**DG 40:8**

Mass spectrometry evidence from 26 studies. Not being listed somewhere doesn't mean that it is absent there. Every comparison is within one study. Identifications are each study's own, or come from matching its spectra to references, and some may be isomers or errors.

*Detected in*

  blood plasma (Homo sapiens) | 5 studies
  sciatic nerve (Mus musculus) | 3 studies
  liver (Mus musculus) | 3 studies
  blood serum (Homo sapiens) | 2 studies
  Huh-7 Lok cells (Homo sapiens) | 2 studies
  kidney (Mus musculus) | 2 studies
  blood plasma (Mus musculus) | 2 studies
  blood serum (Mus musculus) | 2 studies
  eggs (Aedes albopictus) | 1 study
  Huh7 cells (Homo sapiens) | 1 study
  skeletal muscle (Homo sapiens) | 1 study
  muscle (Homo sapiens) | 1 study
  temporal cortex (Brodmann area 38) (Homo sapiens) | 1 study
  retina (Mus musculus) | 1 study
  dorsal root ganglion (Mus musculus) | 1 study
  macrophages (Mus musculus) | 1 study
  skeletal muscle (Mus musculus) | 1 study
  cerebrum (Mus musculus) | 1 study
  blood plasma (Rattus norvegicus) | 1 study
  supraspinatus muscle (Rattus norvegicus) | 1 study
  distal colon (Rattus norvegicus) | 1 study
  colon (Rattus norvegicus) | 1 study
  intestinal neoplasm (Rattus norvegicus) | 1 study
  blood serum (Rattus norvegicus) | 1 study

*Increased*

  db/db diabetic vs db/m control — blood plasma of mice — 7-fold (n=5)
  repeated closed-head impacts vs sham, 4 h after — serum of adult male and female Sprague-Dawley rats — 1.8-fold (n=11)
  TgLC vs TgL mice after tamoxifen, both fasted — serum of adult mice — 2.2-fold (n=4)
  fasted vs fed in TgL mice after tamoxifen — serum of adult mice — 2.9-fold (n=4)
  fish oil vs control — colon of rats — 4.8-fold (n=3)
  fish oil vs no fish oil, both with AOM — colon of rats — 5.7-fold (n=3)
  fish oil vs no fish oil, without tumor — distal colon of rats — 5.2-fold (n=3)
  high-fat diet vs control diet, at 24 weeks — dorsal root ganglia of male C57BL/6 mice — 2-fold (n=10)
  db/db diabetic vs db/m control — sciatic nerve of mice — 1.8-fold (n=10)

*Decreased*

  low-fiber purified diet vs chow, both with anti-PD-1 — serum of female C57BL/6J mice bearing subcutaneous tumors — 8.5-fold (n=8)
  diet reversal to 10% fat vs continued high-fat diet, at 24 weeks — dorsal root ganglia of male C57BL/6 mice — 2.3-fold (n=10)
  30 days after rotator cuff tear vs before tear — left supraspinatus muscle of rats — 2.2-fold (n=5)
  60 days after rotator cuff tear vs before tear — left supraspinatus muscle of rats — 2.2-fold (n=5)